Title: Arabidopsis thaliana STL1 Probable glycosyltransferase STELLO1

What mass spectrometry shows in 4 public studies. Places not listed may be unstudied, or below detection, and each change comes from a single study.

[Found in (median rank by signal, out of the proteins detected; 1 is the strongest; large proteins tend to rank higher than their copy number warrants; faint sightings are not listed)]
  root [rank 4400 of 7600 (3 studies, 3700 to 4800)]

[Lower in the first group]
  Arabidopsis thaliana plants | carbon starvation vs control with carbon, in atg7 knockout | 3.5× (n=4)
  Arabidopsis thaliana plants | nitrogen starvation vs control with nitrogen, in atg7 knockout | 2.2× (n=4)